Proteins in esophageal biopsies from a patient with active eosinophilic esophagitis (1 to 312 of 1873)

Eosinophilic esophagitis is a chronic allergic inflammation of the esophagus in which IgG4 deposits are often found in the tissue. Biopsies were stained for IgG4, and AutoSTOMP was used to split each section into two portions. AutoSTOMP photo-tags proteins in microscope-selected regions and then captures them by affinity. The IgG4-positive regions form one portion and the remaining untagged tissue (the flow-through) forms the other. Both portions are combined here to describe the overall protein content of the biopsies.

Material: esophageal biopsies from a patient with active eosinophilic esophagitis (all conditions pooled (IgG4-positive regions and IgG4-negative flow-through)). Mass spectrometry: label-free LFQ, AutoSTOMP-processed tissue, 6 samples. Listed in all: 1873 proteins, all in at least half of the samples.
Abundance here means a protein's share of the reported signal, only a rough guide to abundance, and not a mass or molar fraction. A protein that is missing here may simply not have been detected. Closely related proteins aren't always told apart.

| rank | symbol | accession | protein | share (ppm) | seen in |
| --- | --- | --- | --- | --- | --- |
| 1 | KRT4 | P19013 | Keratin, type II cytoskeletal 4 | 190000 | 6/6 |
| 2 | KRT5 | P13647 | Keratin, type II cytoskeletal 5 | 98000 | 6/6 |
| 3 | KRT13 | P13646 | Keratin, type I cytoskeletal 13 | 76000 | 6/6 |
| 4 | KRT6A | P02538 | Keratin, type II cytoskeletal 6A | 62000 | 6/6 |
| 5 | ANXA1 | P04083 | Annexin A1 | 32000 | 6/6 |
| 6 | ACTG1 | P63261 | Actin, cytoplasmic 2 | 28000 | 6/6 |
| 7 | ANXA2/ANXA2P2 | P07355 | Annexin A2 | 25000 | 6/6 |
| 8 | KRT19 | P08727 | Keratin, type I cytoskeletal 19 | 19000 | 6/6 |
| 9 | KRT14 | P02533 | Keratin, type I cytoskeletal 14 | 13000 | 6/6 |
| 10 | DSP | P15924 | Desmoplakin | 12000 | 6/6 |
| 11 | GAPDH | P04406 | Glyceraldehyde-3-phosphate dehydrogenase | 9900 | 6/6 |
| 12 | JUP | P14923 | Junction plakoglobin | 9500 | 6/6 |
| 13 | TUBB4B | P68371 | Tubulin beta-4B chain | 9400 | 6/6 |
| 14 | EEF1A1/EEF1A1P5 | P68104 | Elongation factor 1-alpha 1 | 8400 | 6/6 |
| 15 | ACTC1/ACTA1 | P68032 | Actin, alpha cardiac muscle 1 | 5800 | 6/6 |
| 16 | KRT6C | P48668 | Keratin, type II cytoskeletal 6C | 5300 | 6/6 |
| 17 | HSPB1 | P04792 | Heat shock protein beta-1 | 4700 | 6/6 |
| 18 | KRT16 | P08779 | Keratin, type I cytoskeletal 16 | 4500 | 6/6 |
| 19 | RPS27A/UBC/UBB | P62979 | Ubiquitin-ribosomal protein eS31 fusion protein | 4400 | 6/6 |
| 20 | KRT15 | P19012 | Keratin, type I cytoskeletal 15 | 4000 | 6/6 |
| 21 | CD9 | P21926 | CD9 antigen | 4000 | 6/6 |
| 22 | LDHA | P00338 | L-lactate dehydrogenase A chain | 3900 | 6/6 |
| 23 | KRT78 | Q8N1N4 | Keratin, type II cytoskeletal 78 | 3800 | 6/6 |
| 24 | CRNN | Q9UBG3 | Cornulin | 3400 | 6/6 |
| 25 | DSG3 | P32926 | Desmoglein-3 | 3100 | 6/6 |
| 26 | AHNAK | Q09666 | Neuroblast differentiation-associated protein AHNAK | 3000 | 6/6 |
| 27 | PPL | O60437 | Periplakin | 3000 | 6/6 |
| 28 | ENO1 | P06733 | Alpha-enolase | 2800 | 6/6 |
| 29 | USP7 | Q93009 | Ubiquitin carboxyl-terminal hydrolase 7 | 2600 | 6/6 |
| 30 | MYH9 | P35579 | Myosin-9 | 2600 | 6/6 |
| 31 | SPRR3 | Q9UBC9 | Small proline-rich protein 3 | 2500 | 6/6 |
| 32 | ANXA5 | P08758 | Annexin A5 | 2500 | 6/6 |
| 33 | RHCG | Q9UBD6 | Ammonium transporter Rh type C | 2400 | 6/6 |
| 34 | TUBA1C | Q9BQE3 | Tubulin alpha-1C chain | 2400 | 6/6 |
| 35 | ANPEP | P15144 | Aminopeptidase N | 2300 | 5/6 |
| 36 | VIM | P08670 | Vimentin | 2300 | 6/6 |
| 37 | EVPL | Q92817 | Envoplakin | 2300 | 6/6 |
| 38 | LMNA | P02545 | Prelamin-A/C | 2200 | 6/6 |
| 39 | SLC25A6 | P12236 | ADP/ATP translocase 3 | 2200 | 6/6 |
| 40 | KRT18 | P05783 | Keratin, type I cytoskeletal 18 | 2200 | 6/6 |
| 41 | KRT6B | P04259 | Keratin, type II cytoskeletal 6B | 2100 | 6/6 |
| 42 | CALR | P27797 | Calreticulin | 1900 | 6/6 |
| 43 | LAMP1 | P11279 | Lysosome-associated membrane glycoprotein 1 | 1800 | 6/6 |
| 44 | ACTN4 | O43707 | Alpha-actinin-4 | 1800 | 6/6 |
| 45 | SEC61A1 | P61619 | Protein transport protein Sec61 subunit alpha isoform 1 | 1600 | 6/6 |
| 46 | H2AC14/H2AC12/H2AJ/… | Q99878 | Histone H2A type 1-J | 1500 | 6/6 |
| 47 | KRT31 | Q15323 | Keratin, type I cuticular Ha1 | 1500 | 6/6 |
| 48 | SOD1 | P00441 | Superoxide dismutase [Cu-Zn] | 1400 | 3/6 |
| 49 | PKP1 | Q13835 | Plakophilin-1 | 1400 | 6/6 |
| 50 | CLTC | Q00610 | Clathrin heavy chain 1 | 1400 | 6/6 |
| 51 | YWHAZ | P63104 | 14-3-3 protein zeta/delta | 1300 | 6/6 |
| 52 | HSP90AA1 | P07900 | Heat shock protein HSP 90-alpha | 1300 | 6/6 |
| 53 | TGM3 | Q08188 | Protein-glutamine gamma-glutamyltransferase E | 1300 | 6/6 |
| 54 | YWHAE | P62258 | 14-3-3 protein epsilon | 1300 | 6/6 |
| 55 | ATP5F1A | P25705 | ATP synthase F(1) complex subunit alpha, mitochondrial | 1300 | 6/6 |
| 56 | ACTR3 | P61158 | Actin-related protein 3 | 1200 | 6/6 |
| 57 | SCARB2 | Q14108 | Lysosome membrane protein 2 | 1200 | 6/6 |
| 58 | TUBB | P07437 | Tubulin beta chain | 1200 | 6/6 |
| 59 | RPN2 | P04844 | Dolichyl-diphosphooligosaccharide--protein glycosyltransferase subunit 2 | 1200 | 6/6 |
| 60 | HLA-A | P04439 | HLA class I histocompatibility antigen, A alpha chain | 1200 | 6/6 |
| 61 | KRT85 | P78386 | Keratin, type II cuticular Hb5 | 1200 | 6/6 |
| 62 | DYNC1H1 | Q14204 | Cytoplasmic dynein 1 heavy chain 1 | 1200 | 6/6 |
| 63 | RACK1 | P63244 | Small ribosomal subunit protein RACK1 | 1100 | 6/6 |
| 64 | SFN | P31947 | 14-3-3 protein sigma | 1100 | 6/6 |
| 65 | TGM1 | P22735 | Protein-glutamine gamma-glutamyltransferase K | 1100 | 6/6 |
| 66 | PRDX1 | Q06830 | Peroxiredoxin-1 | 1100 | 6/6 |
| 67 | LYPD3 | O95274 | Ly6/PLAUR domain-containing protein 3 | 1100 | 6/6 |
| 68 | EEF2 | P13639 | Elongation factor 2 | 1100 | 6/6 |
| 69 | CD63 | P08962 | CD63 antigen | 1000 | 5/6 |
| 70 | KRT33B | Q14525 | Keratin, type I cuticular Ha3-II | 1000 | 6/6 |
| 71 | P4HB | P07237 | Protein disulfide-isomerase | 1000 | 6/6 |
| 72 | PLEC | Q15149 | Plectin | 1000 | 6/6 |
| 73 | KRT17 | Q04695 | Keratin, type I cytoskeletal 17 | 1000 | 6/6 |
| 74 | SPRR1A | P35321 | Cornifin-A | 1000 | 6/6 |
| 75 | KPNB1 | Q14974 | Importin subunit beta-1 | 990 | 6/6 |
| 76 | MME | P08473 | Neprilysin | 990 | 3/6 |
| 77 | S100A8 | P05109 | Protein S100-A8 | 960 | 6/6 |
| 78 | ESYT1 | Q9BSJ8 | Extended synaptotagmin-1 | 950 | 6/6 |
| 79 | PRDX2 | P32119 | Peroxiredoxin-2 | 950 | 6/6 |
| 80 | CAV1 | Q03135 | Caveolin-1 | 940 | 6/6 |
| 81 | A2ML1 | A8K2U0 | Alpha-2-macroglobulin-like protein 1 | 940 | 6/6 |
| 82 | GANAB | Q14697 | Neutral alpha-glucosidase AB | 940 | 6/6 |
| 83 | SBSN | Q6UWP8 | Suprabasin | 930 | 6/6 |
| 84 | FLNA | P21333 | Filamin-A | 930 | 6/6 |
| 85 | NNMT | P40261 | Nicotinamide N-methyltransferase | 920 | 3/6 |
| 86 | IGHG1 | P01857 | Immunoglobulin heavy constant gamma 1 | 920 | 6/6 |
| 87 | TRIM29 | Q14134 | Tripartite motif-containing protein 29 | 920 | 6/6 |
| 88 | H2BC21/H2BC3/H2BC17/… | Q16778 | Histone H2B type 2-E | 910 | 6/6 |
| 89 | FLNC | Q14315 | Filamin-C | 910 | 5/6 |
| 90 | GPI | P06744 | Glucose-6-phosphate isomerase | 890 | 6/6 |
| 91 | S100A11 | P31949 | Protein S100-A11 | 890 | 6/6 |
| 92 | ATP5F1B | P06576 | ATP synthase F(1) complex subunit beta, mitochondrial | 880 | 6/6 |
| 93 | LAMP2 | P13473 | Lysosome-associated membrane glycoprotein 2 | 860 | 6/6 |
| 94 | HADHA | P40939 | Trifunctional enzyme subunit alpha, mitochondrial | 860 | 6/6 |
| 95 | ALDH1A1 | P00352 | Aldehyde dehydrogenase 1A1 | 860 | 5/6 |
| 96 | CYB5R3 | P00387 | NADH-cytochrome b5 reductase 3 | 860 | 6/6 |
| 97 | H3-3A | P84243 | Histone H3.3 | 860 | 6/6 |
| 98 | CANX | P27824 | Calnexin | 850 | 6/6 |
| 99 | GSTP1 | P09211 | Glutathione S-transferase P | 840 | 6/6 |
| 100 | FASN | P49327 | Fatty acid synthase | 840 | 6/6 |
| 101 | DSC3 | Q14574 | Desmocollin-3 | 840 | 6/6 |
| 102 | SLC25A3 | Q00325 | Solute carrier family 25 member 3 | 830 | 6/6 |
| 103 | HK1 | P19367 | Hexokinase-1 | 820 | 6/6 |
| 104 | ARF1/ARF3 | P84077 | ADP-ribosylation factor 1 | 820 | 6/6 |
| 105 | ALDOA | P04075 | Fructose-bisphosphate aldolase A | 820 | 6/6 |
| 106 | LDHB | P07195 | L-lactate dehydrogenase B chain | 810 | 4/6 |
| 107 | ITGA4 | P13612 | Integrin alpha-4 | 800 | 5/6 |
| 108 | MT-CO2 | P00403 | Cytochrome c oxidase subunit 2 | 800 | 6/6 |
| 109 | COL6A3 | P12111 | Collagen alpha-3(VI) chain | 780 | 6/6 |
| 110 | EEF1G | P26641 | Elongation factor 1-gamma | 780 | 6/6 |
| 111 | IQGAP1 | P46940 | Ras GTPase-activating-like protein IQGAP1 | 770 | 6/6 |
| 112 | RPN1 | P04843 | Dolichyl-diphosphooligosaccharide--protein glycosyltransferase subunit 1 | 770 | 6/6 |
| 113 | MSN | P26038 | Moesin | 770 | 6/6 |
| 114 | DDOST | P39656 | Dolichyl-diphosphooligosaccharide--protein glycosyltransferase 48 kDa subunit | 760 | 6/6 |
| 115 | RAB10 | P61026 | Ras-related protein Rab-10 | 750 | 6/6 |
| 116 | MDH2 | P40926 | Malate dehydrogenase, mitochondrial | 750 | 6/6 |
| 117 | HSP90B1 | P14625 | Endoplasmin | 730 | 6/6 |
| 118 | CTNNA1 | P35221 | Catenin alpha-1 | 730 | 6/6 |
| 119 | DSC2 | Q02487 | Desmocollin-2 | 730 | 6/6 |
| 120 | TMEM43 | Q9BTV4 | Transmembrane protein 43 | 730 | 6/6 |
| 121 | TKT | P29401 | Transketolase | 720 | 6/6 |
| 122 | EPHX1 | P07099 | Epoxide hydrolase 1 | 710 | 6/6 |
| 123 | CS | O75390 | Citrate synthase, mitochondrial | 710 | 6/6 |
| 124 | CTNND1 | O60716 | Catenin delta-1 | 700 | 6/6 |
| 125 | FTH1 | P02794 | Ferritin heavy chain | 690 | 5/6 |
| 126 | PKM | P14618 | Pyruvate kinase PKM | 690 | 6/6 |
| 127 | PPP2R1A | P30153 | Serine/threonine-protein phosphatase 2A 65 kDa regulatory subunit A alpha isoform | 680 | 6/6 |
| 128 | HSPA5 | P11021 | Endoplasmic reticulum chaperone BiP | 680 | 6/6 |
| 129 | GBP6 | Q6ZN66 | Guanylate-binding protein 6 | 680 | 6/6 |
| 130 | FTL | P02792 | Ferritin light chain | 670 | 4/6 |
| 131 | SERPINH1 | P50454 | Serpin H1 | 670 | 6/6 |
| 132 | H4C1 | P62805 | Histone H4 | 670 | 6/6 |
| 133 | PHB1 | P35232 | Prohibitin 1 | 670 | 6/6 |
| 134 | RPS7 | P62081 | Small ribosomal subunit protein eS7 | 660 | 6/6 |
| 135 | LGALS1 | P09382 | Galectin-1 | 660 | 6/6 |
| 136 | COPB1 | P53618 | Coatomer subunit beta | 660 | 6/6 |
| 137 | ALDH3A2 | P51648 | Aldehyde dehydrogenase family 3 member A2 | 660 | 6/6 |
| 138 | RTN4 | Q9NQC3 | Reticulon-4 | 650 | 6/6 |
| 139 | HSPA8 | P11142 | Heat shock cognate 71 kDa protein | 630 | 6/6 |
| 140 | APOB | P04114 | Apolipoprotein B-100 | 620 | 6/6 |
| 141 | AKR1B1 | P15121 | Aldo-keto reductase family 1 member B1 | 610 | 3/6 |
| 142 | GSN | P06396 | Gelsolin | 610 | 6/6 |
| 143 | COL6A1 | P12109 | Collagen alpha-1(VI) chain | 600 | 6/6 |
| 144 | RPL7 | P18124 | Large ribosomal subunit protein uL30 | 600 | 6/6 |
| 145 | VDAC2 | P45880 | Non-selective voltage-gated ion channel VDAC2 | 600 | 6/6 |
| 146 | LGALS7 | P47929 | Galectin-7 | 600 | 6/6 |
| 147 | NIBAN2 | Q96TA1 | Protein Niban 2 | 590 | 6/6 |
| 148 | NUMA1 | Q14980 | Nuclear mitotic apparatus protein 1 | 590 | 6/6 |
| 149 | S100A9 | P06702 | Protein S100-A9 | 580 | 6/6 |
| 150 | PDIA3 | P30101 | Protein disulfide-isomerase A3 | 580 | 6/6 |
| 151 | MVP | Q14764 | Major vault protein | 580 | 6/6 |
| 152 | ATP2A2 | P16615 | Sarcoplasmic/endoplasmic reticulum calcium ATPase 2 | 570 | 6/6 |
| 153 | POF1B | Q8WVV4 | Protein POF1B | 570 | 6/6 |
| 154 | EHD2 | Q9NZN4 | EH domain-containing protein 2 | 570 | 6/6 |
| 155 | ATL3 | Q6DD88 | Atlastin-3 | 560 | 6/6 |
| 156 | TECR | Q9NZ01 | Very-long-chain enoyl-CoA reductase | 560 | 6/6 |
| 157 | RPSA | P08865 | Small ribosomal subunit protein uS2 | 550 | 6/6 |
| 158 | CTNNB1 | P35222 | Catenin beta-1 | 540 | 6/6 |
| 159 | PHB2 | Q99623 | Prohibitin-2 | 530 | 6/6 |
| 160 | LGALS3 | P17931 | Galectin-3 | 530 | 6/6 |
| 161 | TXNDC5 | Q8NBS9 | Thioredoxin domain-containing protein 5 | 530 | 6/6 |
| 162 | IPO7 | O95373 | Importin-7 | 530 | 5/6 |
| 163 | EZR | P15311 | Ezrin | 530 | 6/6 |
| 164 | RPS5 | P46782 | Small ribosomal subunit protein uS7 | 520 | 6/6 |
| 165 | IGKC | P01834 | Immunoglobulin kappa constant | 520 | 6/6 |
| 166 | KRT34 | A0A140TA69 | Keratin, type I cuticular Ha4 | 510 | 5/6 |
| 167 | RAB1B/RAB1C | Q9H0U4 | Ras-related protein Rab-1B | 510 | 6/6 |
| 168 | ITGB1 | P05556 | Integrin beta-1 | 510 | 6/6 |
| 169 | CAPN1 | P07384 | Calpain-1 catalytic subunit | 510 | 6/6 |
| 170 | GOT2 | P00505 | Aspartate aminotransferase, mitochondrial | 510 | 6/6 |
| 171 | CNFN | Q9BYD5 | Cornifelin | 510 | 6/6 |
| 172 | MYO1C | O00159 | Unconventional myosin-Ic | 510 | 6/6 |
| 173 | HSD17B4 | P51659 | Peroxisomal multifunctional enzyme type 2 | 500 | 6/6 |
| 174 | VDAC1 | P21796 | Non-selective voltage-gated ion channel VDAC1 | 500 | 6/6 |
| 175 | ATP1A1 | P05023 | Sodium/potassium-transporting ATPase subunit alpha-1 | 500 | 6/6 |
| 176 | TMED2 | Q15363 | Transmembrane emp24 domain-containing protein 2 | 500 | 6/6 |
| 177 | CCT4 | P50991 | T-complex protein 1 subunit delta | 500 | 6/6 |
| 178 | ERO1A | Q96HE7 | ERO1-like protein alpha | 500 | 6/6 |
| 179 | PPP1CA | P62136 | Serine/threonine-protein phosphatase PP1-alpha catalytic subunit | 500 | 6/6 |
| 180 | ANXA6 | P08133 | Annexin A6 | 500 | 6/6 |
| 181 | COPB2 | P35606 | Coatomer subunit beta' | 500 | 6/6 |
| 182 | RNH1 | P13489 | Ribonuclease inhibitor | 480 | 6/6 |
| 183 | KRT8 | P05787 | Keratin, type II cytoskeletal 8 | 480 | 6/6 |
| 184 | RAB6A/RAB6B | P20340 | Ras-related protein Rab-6A | 470 | 6/6 |
| 185 | PRCP | P42785 | Lysosomal Pro-X carboxypeptidase | 470 | 3/6 |
| 186 | PKP3 | Q9Y446 | Plakophilin-3 | 460 | 6/6 |
| 187 | EIF4A1 | P60842 | Eukaryotic initiation factor 4A-I | 460 | 6/6 |
| 188 | ARHGAP1 | Q07960 | Rho GTPase-activating protein 1 | 460 | 6/6 |
| 189 | TLN1 | Q9Y490 | Talin-1 | 460 | 5/6 |
| 190 | GJB2 | P29033 | Gap junction beta-2 protein | 460 | 6/6 |
| 191 | ARL6IP5 | O75915 | PRA1 family protein 3 | 450 | 6/6 |
| 192 | HNRNPK | P61978 | Heterogeneous nuclear ribonucleoprotein K | 450 | 6/6 |
| 193 | TUBB8 | Q3ZCM7 | Tubulin beta-8 chain | 450 | 6/6 |
| 194 | MTCH2 | Q9Y6C9 | Mitochondrial carrier homolog 2 | 450 | 6/6 |
| 195 | MYH14 | Q7Z406 | Myosin-14 | 440 | 6/6 |
| 196 | SCEL | O95171 | Sciellin | 440 | 6/6 |
| 197 | PPIA | P62937 | Peptidyl-prolyl cis-trans isomerase A | 440 | 6/6 |
| 198 | TAGLN2 | P37802 | Transgelin-2 | 440 | 5/6 |
| 199 | PRXL2A | Q9BRX8 | Peroxiredoxin-like 2A | 440 | 6/6 |
| 200 | RPS13 | P62277 | Small ribosomal subunit protein uS15 | 430 | 6/6 |
| 201 | NT5E | P21589 | 5'-nucleotidase | 430 | 3/6 |
| 202 | TUBA1B | P68363 | Tubulin alpha-1B chain | 430 | 6/6 |
| 203 | XRCC6 | P12956 | X-ray repair cross-complementing protein 6 | 420 | 6/6 |
| 204 | RPS3 | P23396 | Small ribosomal subunit protein uS3 | 420 | 6/6 |
| 205 | STOM | P27105 | Stomatin | 410 | 6/6 |
| 206 | NPC1 | O15118 | NPC intracellular cholesterol transporter 1 | 410 | 4/6 |
| 207 | VPS29 | Q9UBQ0 | Vacuolar protein sorting-associated protein 29 | 410 | 3/6 |
| 208 | SUN2 | Q9UH99 | SUN domain-containing protein 2 | 410 | 6/6 |
| 209 | TNPO1 | Q92973 | Transportin-1 | 410 | 3/6 |
| 210 | HSP90AB1 | P08238 | Heat shock protein HSP 90-beta | 410 | 6/6 |
| 211 | MBOAT7 | Q96N66 | Membrane-bound acylglycerophosphatidylinositol O-acyltransferase MBOAT7 | 400 | 6/6 |
| 212 | RPLP0/RPLP0P6 | P05388 | Large ribosomal subunit protein uL10 | 390 | 6/6 |
| 213 | PSMD6 | Q15008 | 26S proteasome non-ATPase regulatory subunit 6 | 390 | 6/6 |
| 214 | ANXA4 | P09525 | Annexin A4 | 390 | 6/6 |
| 215 | CLIC1 | O00299 | Chloride intracellular channel protein 1 | 390 | 6/6 |
| 216 | PRDX6 | P30041 | Peroxiredoxin-6 | 390 | 5/6 |
| 217 | NDUFA10 | O95299 | NADH dehydrogenase [ubiquinone] 1 alpha subcomplex subunit 10, mitochondrial | 380 | 6/6 |
| 218 | CLCA4 | Q14CN2 | Calcium-activated chloride channel regulator 4 | 380 | 6/6 |
| 219 | PPIB | P23284 | Peptidyl-prolyl cis-trans isomerase B | 380 | 6/6 |
| 220 | GDI2 | P50395 | Rab GDP dissociation inhibitor beta | 380 | 6/6 |
| 221 | IDH2 | P48735 | Isocitrate dehydrogenase [NADP], mitochondrial | 380 | 6/6 |
| 222 | HSPA1B/HSPA1A | P0DMV9 | Heat shock 70 kDa protein 1B | 380 | 6/6 |
| 223 | YWHAQ | P27348 | 14-3-3 protein theta | 380 | 6/6 |
| 224 | TMED10 | P49755 | Transmembrane emp24 domain-containing protein 10 | 370 | 6/6 |
| 225 | EIF3L | Q9Y262 | Eukaryotic translation initiation factor 3 subunit L | 370 | 6/6 |
| 226 | PRKDC | P78527 | DNA-dependent protein kinase catalytic subunit | 370 | 6/6 |
| 227 | TMPRSS11E | Q9UL52 | Transmembrane protease serine 11E | 370 | 6/6 |
| 228 | SPTAN1 | Q13813 | Spectrin alpha chain, non-erythrocytic 1 | 370 | 6/6 |
| 229 | GPNMB | Q14956 | Transmembrane glycoprotein NMB | 370 | 3/6 |
| 230 | SET/SETSIP | Q01105 | Protein SET | 370 | 5/6 |
| 231 | RPL10 | P27635 | Large ribosomal subunit protein uL16 | 370 | 6/6 |
| 232 | SURF4 | O15260 | Surfeit locus protein 4 | 370 | 6/6 |
| 233 | COL7A1 | Q02388 | Collagen alpha-1(VII) chain | 370 | 6/6 |
| 234 | SYPL1 | C9JYN0 | Synaptophysin-like protein 1 | 370 | 6/6 |
| 235 | TUFM | P49411 | Elongation factor Tu, mitochondrial | 360 | 6/6 |
| 236 | PGK1 | P00558 | Phosphoglycerate kinase 1 | 360 | 6/6 |
| 237 | ZNF185 | O15231 | Zinc finger protein 185 | 360 | 6/6 |
| 238 | MYOF | Q9NZM1 | Myoferlin | 360 | 6/6 |
| 239 | CD44 | P16070 | CD44 antigen | 360 | 6/6 |
| 240 | SLC25A5 | P05141 | ADP/ATP translocase 2 | 360 | 6/6 |
| 241 | HBA1 | P69905 | Hemoglobin subunit alpha | 360 | 6/6 |
| 242 | VPS35 | Q96QK1 | Vacuolar protein sorting-associated protein 35 | 360 | 6/6 |
| 243 | COPA | P53621 | Coatomer subunit alpha | 360 | 6/6 |
| 244 | HBB | P68871 | Hemoglobin subunit beta | 350 | 6/6 |
| 245 | COL1A1 | P02452 | Collagen alpha-1(I) chain | 350 | 5/6 |
| 246 | CPNE3 | O75131 | Copine-3 | 350 | 6/6 |
| 247 | PGD | P52209 | 6-phosphogluconate dehydrogenase, decarboxylating | 350 | 6/6 |
| 248 | RPS11 | P62280 | Small ribosomal subunit protein uS17 | 340 | 6/6 |
| 249 | ACTN1 | P12814 | Alpha-actinin-1 | 340 | 6/6 |
| 250 | RPS4X | P62701 | Small ribosomal subunit protein eS4, X isoform | 340 | 6/6 |
| 251 | CTSD | P07339 | Cathepsin D | 340 | 6/6 |
| 252 | CFL1 | P23528 | Cofilin-1 | 330 | 6/6 |
| 253 | TUBB4A | P04350 | Tubulin beta-4A chain | 330 | 6/6 |
| 254 | DPM1 | O60762 | Dolichol-phosphate mannosyltransferase subunit 1 | 330 | 6/6 |
| 255 | ATP1B3 | P54709 | Sodium/potassium-transporting ATPase subunit beta-3 | 330 | 6/6 |
| 256 | SOD2 | P04179 | Superoxide dismutase [Mn], mitochondrial | 330 | 4/6 |
| 257 | RRBP1 | Q9P2E9 | Ribosome-binding protein 1 | 320 | 6/6 |
| 258 | TRIM4 | Q9C037 | E3 ubiquitin-protein ligase TRIM4 | 320 | 4/6 |
| 259 | ARL8B | Q9NVJ2 | ADP-ribosylation factor-like protein 8B | 320 | 6/6 |
| 260 | S100A16 | Q96FQ6 | Protein S100-A16 | 320 | 6/6 |
| 261 | GNB2 | P62879 | Guanine nucleotide-binding protein G(I)/G(S)/G(T) subunit beta-2 | 320 | 6/6 |
| 262 | ACADVL | P49748 | Very long-chain specific acyl-CoA dehydrogenase, mitochondrial | 320 | 6/6 |
| 263 | SYNCRIP | O60506 | Heterogeneous nuclear ribonucleoprotein Q | 320 | 6/6 |
| 264 | ERLIN2 | O94905 | Erlin-2 | 320 | 6/6 |
| 265 | G6PD | P11413 | Glucose-6-phosphate 1-dehydrogenase | 310 | 6/6 |
| 266 | KRT7 | P08729 | Keratin, type II cytoskeletal 7 | 310 | 6/6 |
| 267 | TUBB6 | Q9BUF5 | Tubulin beta-6 chain | 310 | 6/6 |
| 268 | AP2B1 | P63010 | AP-2 complex subunit beta | 310 | 6/6 |
| 269 | RPL10A | P62906 | Large ribosomal subunit protein uL1 | 310 | 6/6 |
| 270 | A0A1W2PNV4 | A0A1W2PNV4 | Actin-related protein 2/3 complex subunit 1A | 310 | 6/6 |
| 271 | CAPZA2 | P47755 | F-actin-capping protein subunit alpha-2 | 310 | 6/6 |
| 272 | SQOR | Q9Y6N5 | Sulfide:quinone oxidoreductase, mitochondrial | 310 | 6/6 |
| 273 | PCYOX1 | Q9UHG3 | Prenylcysteine oxidase 1 | 300 | 6/6 |
| 274 | PCBP1 | Q15365 | Poly(rC)-binding protein 1 | 300 | 6/6 |
| 275 | MT-CO1 | P00395 | Cytochrome c oxidase subunit 1 | 300 | 6/6 |
| 276 | RPL14 | P50914 | Large ribosomal subunit protein eL14 | 300 | 6/6 |
| 277 | IGLC2/IGLC3/IGLC6/… | P0DOY2 | Immunoglobulin lambda constant 2 | 300 | 6/6 |
| 278 | PTBP1 | P26599 | Polypyrimidine tract-binding protein 1 | 290 | 6/6 |
| 279 | WDR1 | O75083 | WD repeat-containing protein 1 | 290 | 6/6 |
| 280 | SLC25A1 | P53007 | Tricarboxylate transport protein, mitochondrial | 290 | 6/6 |
| 281 | PRRC2C | Q9Y520 | Protein PRRC2C | 290 | 3/6 |
| 282 | GNAI2 | P04899 | Guanine nucleotide-binding protein G(i) subunit alpha-2 | 290 | 6/6 |
| 283 | RALA | P11233 | Ras-related protein Ral-A | 290 | 6/6 |
| 284 | NSDHL | Q15738 | Sterol-4-alpha-carboxylate 3-dehydrogenase, decarboxylating | 290 | 6/6 |
| 285 | CRYBG1 | Q9Y4K1 | Beta/gamma crystallin domain-containing protein 1 | 290 | 6/6 |
| 286 | PEPD | P12955 | Xaa-Pro dipeptidase | 290 | 3/6 |
| 287 | GBE1 | Q04446 | 1,4-alpha-glucan-branching enzyme | 290 | 4/6 |
| 288 | ATP5MF-PTCD1 | C9JJT5 | ATP synthase membrane subunit f | 290 | 6/6 |
| 289 | COL1A2 | P08123 | Collagen alpha-2(I) chain | 280 | 6/6 |
| 290 | RPL7A | P62424 | Large ribosomal subunit protein eL8 | 280 | 6/6 |
| 291 | DPP4 | P27487 | Dipeptidyl peptidase 4 | 280 | 3/6 |
| 292 | ADH7 | P40394 | All-trans-retinol dehydrogenase [NAD(+)] ADH7 | 280 | 6/6 |
| 293 | CLIC4 | Q9Y696 | Chloride intracellular channel protein 4 | 280 | 3/6 |
| 294 | CAPN14 | A8MX76 | Calpain-14 | 280 | 6/6 |
| 295 | ADH5 | P11766 | Alcohol dehydrogenase class-3 | 280 | 3/6 |
| 296 | DHCR24 | Q15392 | Delta(24)-sterol reductase | 280 | 6/6 |
| 297 | VCP | P55072 | Transitional endoplasmic reticulum ATPase | 280 | 6/6 |
| 298 | TSPO | P30536 | Translocator protein | 270 | 6/6 |
| 299 | IPO5 | O00410 | Importin-5 | 270 | 6/6 |
| 300 | SERPINB6 | P35237 | Serpin B6 | 270 | 3/6 |
| 301 | SFPQ | P23246 | Splicing factor, proline- and glutamine-rich | 270 | 6/6 |
| 302 | LRP1 | Q07954 | Prolow-density lipoprotein receptor-related protein 1 | 270 | 6/6 |
| 303 | ALB | P02768 | Albumin | 270 | 6/6 |
| 304 | FAF2 | Q96CS3 | FAS-associated factor 2 | 270 | 6/6 |
| 305 | PCBP2 | Q15366 | Poly(rC)-binding protein 2 | 270 | 6/6 |
| 306 | VAT1 | Q99536 | Synaptic vesicle membrane protein VAT-1 homolog | 270 | 6/6 |
| 307 | UGT1A7 | Q9HAW7 | UDP-glucuronosyltransferase 1A7 | 270 | 6/6 |
| 308 | ANP32B | Q92688 | Acidic leucine-rich nuclear phosphoprotein 32 family member B | 270 | 4/6 |
| 309 | CAP1 | Q01518 | Adenylyl cyclase-associated protein 1 | 270 | 6/6 |
| 310 | TJP2 | Q9UDY2 | Tight junction protein 2 | 260 | 6/6 |
| 311 | VDAC3 | Q9Y277 | Non-selective voltage-gated ion channel VDAC3 | 260 | 6/6 |
| 312 | ATP5F1C | P36542 | ATP synthase F(1) complex subunit gamma, mitochondrial | 260 | 6/6 |

The most abundant proteins are the keratins of non-keratinized stratified squamous epithelium (KRT4, KRT13, KRT5 and KRT6A), together with cornified-envelope and desmosome components such as cornulin, SPRR3, periplakin, envoplakin, desmoplakin, plakoglobin and desmoglein-3. This matches the squamous lining of the esophagus. Because part of the material comes from an affinity-enriched fraction, the ranking is not a pure whole-tissue profile. Values are each protein's share of the total measured intensity, not absolute amounts. The six replicates are biopsies from a single patient.